3-Phenylpropanoic acid

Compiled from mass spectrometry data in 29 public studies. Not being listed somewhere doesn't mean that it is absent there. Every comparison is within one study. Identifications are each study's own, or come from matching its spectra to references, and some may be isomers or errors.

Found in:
* blood plasma (Homo sapiens) — 9 studies
* blood serum (Mus musculus) — 5 studies
* blood plasma (Mus musculus) — 3 studies
* blood serum (Homo sapiens) — 2 studies
* feces (Homo sapiens) — 2 studies
* cecal contents (Mus musculus) — 2 studies
* right ventricle (Rattus norvegicus) — 2 studies
* blood serum (Homo sapiens with Plasmodium falciparum) — 1 study
* cerebrospinal fluid (Homo sapiens) — 1 study
* lung (Mus musculus) — 1 study
* blood (Mus musculus) — 1 study
* feces (Mus musculus) — 1 study
* blood plasma (Mus musculus with Plasmodium chabaudi) — 1 study
* heart (Mus musculus) — 1 study
* colon contents (Mus musculus) — 1 study
* colon mucosa (Mus musculus) — 1 study
* edible part (Olea europaea) — 1 study
* rumen fluid (Ovis aries) — 1 study
* blood plasma (Rattus norvegicus) — 1 study
* feces (microbial community with Homo sapiens) — 1 study

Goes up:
* ozone vs air exposure, both on normal drinking water, in serum of adult male C57BL/6J mice: 3.4x (n=8)

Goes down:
* obesity without neuropathy vs lean controls, in blood plasma of obese adults vs blood plasma of lean adults without neuropathy: 4.4x (n=43)
* obese with neuropathy vs lean controls, in blood plasma of obese adults vs blood plasma of lean adults without neuropathy: 3.3x (n=43)
* current smokers vs never smokers, in blood plasma of older adults from the COPDGene cohort: 2x (n=65)
* restraint stress (collected immediately) vs naive, in caecal contents of adult male conventional C57BL/6J mice: 1.5x (n=7)
* restraint stress (collected 45 min later) vs naive, in caecal contents of adult male conventional C57BL/6J mice: 2.2x (n=7)
* restraint stress (collected immediately) vs naive, in caecal contents of adult male colonized germ-free C57BL/6J mice: 15x (n=7)
* amoxicillin vs vehicle, in luminal contents of the cecum of C57BL/6 mice: 2.4x (n=6)
* monocrotaline with vehicle vs control, in right ventricular free wall of adult male rats: 2.2x (n=10)